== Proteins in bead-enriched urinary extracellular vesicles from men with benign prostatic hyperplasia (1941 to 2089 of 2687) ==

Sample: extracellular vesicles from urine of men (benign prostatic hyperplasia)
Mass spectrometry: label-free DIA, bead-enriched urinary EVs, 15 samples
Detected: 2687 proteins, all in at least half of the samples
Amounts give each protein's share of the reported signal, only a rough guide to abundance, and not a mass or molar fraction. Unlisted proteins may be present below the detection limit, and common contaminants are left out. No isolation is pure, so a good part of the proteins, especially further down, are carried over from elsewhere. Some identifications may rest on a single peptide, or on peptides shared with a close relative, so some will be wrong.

gene,name,amount (ppm),seen in,usual location
FREM1,FRAS1-related extracellular matrix protein 1,12,13/15,secreted and extracellular space
HTRA1,Serine protease HTRA1,12,14/15,cell membrane and secreted
KIF5B,Kinesin-1 heavy chain,12,14/15,cytoplasm and cytoskeleton
RNASE3,Eosinophil cationic protein,11,10/15,secreted
SFPQ,"Splicing factor, proline- and glutamine-rich",11,10/15,nucleus and cytoplasm
B3GNT3,"N-acetyllactosaminide beta-1,3-N-acetylglucosaminyltransferase 3",11,10/15,Golgi
XPNPEP1,Xaa-Pro aminopeptidase 1,11,14/15,cytoplasm and cytosol
KIF5C,Kinesin heavy chain isoform 5C,11,13/15,cytoplasm and cytoskeleton
NHERF2,Na(+)/H(+) exchange regulatory cofactor NHE-RF2,11,14/15,endomembrane system and nucleus
LY86,Lymphocyte antigen 86,11,12/15,secreted and extracellular space
DYNC1H1,Cytoplasmic dynein 1 heavy chain 1,11,13/15,cytoplasm and cytoskeleton
NEDD8,Ubiquitin-like protein NEDD8,11,8/15,nucleus
HAAO,"3-hydroxyanthranilate 3,4-dioxygenase",11,12/15,cytoplasm and cytosol
MNDA,Myeloid cell nuclear differentiation antigen,11,9/15,nucleus and cytoplasm
HGS,Hepatocyte growth factor-regulated tyrosine kinase substrate,11,11/15,cytoplasm and early endosome membrane
SHISA5,Protein shisa-5,11,11/15,endoplasmic reticulum and nucleus
CLDN2,Claudin-2,11,11/15,cell junction and tight junction
PITPNA,Phosphatidylinositol transfer protein alpha isoform,11,14/15,cytoplasm and nucleus
COL6A6,Collagen alpha-6(VI) chain,11,9/15,secreted and extracellular space
CRABP2,Cellular retinoic acid-binding protein 2,11,14/15,cytoplasm and endoplasmic reticulum
FCN3,Ficolin-3,11,12/15,secreted
CLRN3,Clarin-3,11,13/15,membrane
ETF1,Eukaryotic peptide chain release factor subunit 1,11,13/15,cytoplasm
SERINC5,Serine incorporator 5,11,10/15,cell membrane and cytoplasm
MACROH2A1,Core histone macro-H2A.1,11,13/15,nucleus and chromosome
TNFSF13B,Tumor necrosis factor ligand superfamily member 13B,11,13/15,cell membrane and secreted
GLUL,Glutamine synthetase,11,12/15,cytoplasm and cytosol
ACLY,ATP-citrate synthase,11,13/15,cytoplasm and cytosol
ALDH3B1,Aldehyde dehydrogenase family 3 member B1,11,11/15,cell membrane
MAT2B,Methionine adenosyltransferase 2 subunit beta,11,11/15,
DNAJC5,DnaJ homolog subfamily C member 5,11,14/15,cytoplasm and cytosol
PFKM,"ATP-dependent 6-phosphofructokinase, muscle type",11,12/15,cytoplasm
PMM2,Phosphomannomutase 2,11,11/15,cytoplasm
FUS/TAF15,RNA-binding protein FUS,11,11/15,nucleus
PDGFD,Platelet-derived growth factor D,11,14/15,secreted
B3GNT9,"UDP-GlcNAc:betaGal beta-1,3-N-acetylglucosaminyltransferase 9",11,13/15,Golgi
MYL12B/MYL12A,Myosin regulatory light chain 12B,11,13/15,
CHST3,Carbohydrate sulfotransferase 3,11,13/15,Golgi
FABP5,Fatty acid-binding protein 5,11,15/15,cytoplasm and nucleus
ANGPTL3,Angiopoietin-related protein 3,11,15/15,secreted and cell projection
LY75,Lymphocyte antigen 75,11,14/15,membrane
ITGA1,Integrin alpha-1,11,13/15,membrane
MYO1B,Unconventional myosin-Ib,11,13/15,
UGGT1,UDP-glucose:glycoprotein glucosyltransferase 1,11,13/15,endoplasmic reticulum
NIT1,Deaminated glutathione amidase,11,11/15,mitochondrion and cytoplasm
KYNU,Kynureninase,11,12/15,cytoplasm and cytosol
CDC42SE2,CDC42 small effector protein 2,11,9/15,cytoplasm and cytoskeleton
NAPG,Gamma-soluble NSF attachment protein,11,14/15,membrane and Golgi
EDIL3,EGF-like repeat and discoidin I-like domain-containing protein 3,11,11/15,secreted
DSP,Desmoplakin,11,13/15,cell junction and desmosome
MAPRE1,Microtubule-associated protein RP/EB family member 1,11,14/15,cytoplasm and cytoskeleton
GOLIM4,Golgi integral membrane protein 4,11,14/15,Golgi and endosome membrane
SPRYD4,SPRY domain-containing protein 4,11,11/15,
DAB2,Disabled homolog 2,11,14/15,cytoplasm and cytoplasmic vesicle
GNG5,Guanine nucleotide-binding protein G(I)/G(S)/G(O) subunit gamma-5,11,15/15,cell membrane
GALNT16,Polypeptide N-acetylgalactosaminyltransferase 16,11,13/15,Golgi
HIBADH,"3-hydroxyisobutyrate dehydrogenase, mitochondrial",11,13/15,mitochondrion
AAMDC,Mth938 domain-containing protein,10,13/15,cytoplasm
A2ML1,Alpha-2-macroglobulin-like protein 1,10,13/15,secreted
SNX1,Sorting nexin-1,10,10/15,endosome membrane and Golgi
TMEM30A,Cell cycle control protein 50A,10,15/15,membrane and cell membrane
HINT3,Adenosine 5'-monophosphoramidase HINT3,10,11/15,cytoplasm and nucleus
ENSA,Alpha-endosulfine,10,15/15,cytoplasm
PSMD3,26S proteasome non-ATPase regulatory subunit 3,10,10/15,
OLA1,Obg-like ATPase 1,10,14/15,cytoplasm and nucleus
PA2G4,Proliferation-associated protein 2G4,10,12/15,cytoplasm and nucleus
TADA2B,Transcriptional adapter 2-beta,10,11/15,nucleus
TTN,Titin,10,13/15,cytoplasm and nucleus
ROBO2,Roundabout homolog 2,10,14/15,membrane
NPM1,Nucleophosmin,10,13/15,nucleus and nucleolus
GBE1,"1,4-alpha-glucan-branching enzyme",10,15/15,
PCDHA10,Protocadherin alpha-10,10,14/15,cell membrane and secreted
CHP1,Calcineurin B homologous protein 1,10,12/15,nucleus and cytoplasm
SHPK,Sedoheptulokinase,10,12/15,cytoplasm
LMLN,Leishmanolysin-like peptidase,10,13/15,cytoplasm and lipid droplet
BTLA,B- and T-lymphocyte attenuator,10,9/15,cell membrane
S100A10,Protein S100-A10,10,14/15,
TFRC,Transferrin receptor protein 1,10,12/15,cell membrane and melanosome
BTNL3,Butyrophilin-like protein 3,10,11/15,membrane
AHSA1,Activator of 90 kDa heat shock protein ATPase homolog 1,10,12/15,cytoplasm and cytosol
PSMC6,26S proteasome regulatory subunit 10B,10,13/15,cytoplasm and nucleus
GMDS,"GDP-mannose 4,6 dehydratase",10,13/15,
ACYP1,Acylphosphatase-1,10,13/15,
GFRA2,GDNF family receptor alpha-2,10,12/15,cell membrane
LMBRD1,Lysosomal cobalamin transport escort protein LMBD1,10,12/15,endoplasmic reticulum and lysosome
SELENOF,Selenoprotein F,10,15/15,endoplasmic reticulum
HNRNPC,Heterogeneous nuclear ribonucleoproteins C1/C2,10,14/15,nucleus
IL1RN,Interleukin-1 receptor antagonist protein,9.9,15/15,secreted and cytoplasm
TAX1BP1,Tax1-binding protein 1,9.9,9/15,cytoplasm and mitochondrion
PLA1A,Phospholipase A1 member A,9.9,11/15,secreted
PKD1,Polycystin-1,9.9,13/15,cell membrane and cell projection
PALS1,Protein PALS1,9.9,14/15,Golgi and cell membrane
CYB5A,Cytochrome b5,9.9,12/15,endoplasmic reticulum and microsome membrane
LAMTOR5,Ragulator complex protein LAMTOR5,9.8,13/15,lysosome and cytoplasm
G6PD,Glucose-6-phosphate 1-dehydrogenase,9.8,13/15,cytoplasm and cytosol
OSBP,Oxysterol-binding protein 1,9.8,12/15,cytoplasm and cytosol
PRKAB1,5'-AMP-activated protein kinase subunit beta-1,9.8,11/15,
RPL14,Large ribosomal subunit protein eL14,9.8,10/15,cytoplasm
TMC5,Transmembrane channel-like protein 5,9.7,10/15,membrane
CRISP1,Cysteine-rich secretory protein 1,9.7,13/15,
RHOF,Rho-related GTP-binding protein RhoF,9.7,14/15,cell membrane and cytoplasm
PPA2,"Inorganic pyrophosphatase 2, mitochondrial",9.7,11/15,mitochondrion
MUC6,Mucin-6,9.7,15/15,secreted
ALDH8A1,2-aminomuconic semialdehyde dehydrogenase,9.7,13/15,cytoplasm
APPL1,DCC-interacting protein 13-alpha,9.7,13/15,early endosome membrane and nucleus
DNAJA1,DnaJ homolog subfamily A member 1,9.7,14/15,membrane and cytoplasm
CRISP2,Cysteine-rich secretory protein 2,9.7,13/15,secreted
VLDLR,Very low-density lipoprotein receptor,9.6,12/15,cell membrane and membrane
MYO1D,Unconventional myosin-Id,9.6,13/15,cytoplasm and perikaryon
LXN,Latexin,9.6,14/15,cytoplasm
ANOS1,Anosmin-1,9.6,12/15,cell membrane and secreted
BRK1,Protein BRICK1,9.6,13/15,cytoplasm and cytoskeleton
SLC13A3,Na(+)/dicarboxylate cotransporter 3,9.6,13/15,cell membrane
PFDN2,Prefoldin subunit 2,9.6,13/15,nucleus and cytoplasm
CDA,Cytidine deaminase,9.6,14/15,
TYRP1,"5,6-dihydroxyindole-2-carboxylic acid oxidase",9.5,8/15,melanosome membrane
MMP14,Matrix metalloproteinase-14,9.5,11/15,cell membrane and melanosome
CRISPLD1,Cysteine-rich secretory protein LCCL domain-containing 1,9.5,14/15,secreted
NARS1,"Asparagine--tRNA ligase, cytoplasmic",9.5,11/15,cytoplasm
GAL3ST1,Galactosylceramide sulfotransferase,9.5,13/15,Golgi
SMIM1,Small integral membrane protein 1,9.5,12/15,cell membrane
STAT3,Signal transducer and activator of transcription 3,9.4,9/15,cytoplasm and nucleus
YAP1,Transcriptional coactivator YAP1,9.4,9/15,cytoplasm and nucleus
PFDN6,Prefoldin subunit 6,9.4,13/15,
GCLC,Glutamate--cysteine ligase catalytic subunit,9.4,13/15,
EFCAB14,EF-hand calcium-binding domain-containing protein 14,9.4,10/15,
ATP6V1C1,V-type proton ATPase subunit C 1,9.4,15/15,cytoplasmic vesicle and secretory vesicle
YES1,Tyrosine-protein kinase Yes,9.4,13/15,cell membrane and cytoplasm
GIPC2,PDZ domain-containing protein GIPC2,9.3,13/15,cytoplasm
TPPP3,Tubulin polymerization-promoting protein family member 3,9.3,14/15,cytoplasm and cytoskeleton
NUDT5,ADP-sugar pyrophosphatase,9.3,14/15,nucleus
FUT6/FUT5,4-galactosyl-N-acetylglucosaminide 3-alpha-L-fucosyltransferase FUT6,9.3,13/15,Golgi and secreted
ATF6B,Cyclic AMP-dependent transcription factor ATF-6 beta,9.3,9/15,endoplasmic reticulum and nucleus
NUBP1,Cytosolic Fe-S cluster assembly factor NUBP1,9.2,10/15,cytoplasm and nucleus
PSMD5,26S proteasome non-ATPase regulatory subunit 5,9.2,10/15,
PCDH18,Protocadherin-18,9.2,13/15,cell membrane
ITGB3,Integrin beta-3,9.1,11/15,cell membrane and cell projection
LGALS7,Galectin-7,9.1,11/15,cytoplasm and nucleus
PADI3,Protein-arginine deiminase type-3,9.1,9/15,cytoplasm
UBL3,Ubiquitin-like protein 3,9.1,12/15,cell membrane
PCDHA12,Protocadherin alpha-12,9.1,13/15,cell membrane
TREM2,Triggering receptor expressed on myeloid cells 2,9.1,13/15,cell membrane and secreted
DYNLL1,"Dynein light chain 1, cytoplasmic",9.1,15/15,cytoplasm and cytoskeleton
GALT,Galactose-1-phosphate uridylyltransferase,9,9/15,
NIBAN1,Protein Niban 1,9,13/15,cytoplasm and membrane
CLTB,Clathrin light chain B,9,12/15,cytoplasmic vesicle membrane and membrane
PECAM1,Platelet endothelial cell adhesion molecule,9,9/15,cell membrane and membrane raft
PKD2,Polycystin-2,9,13/15,cell projection and cilium membrane
PPM1A,Protein phosphatase 1A,9,14/15,nucleus and cytoplasm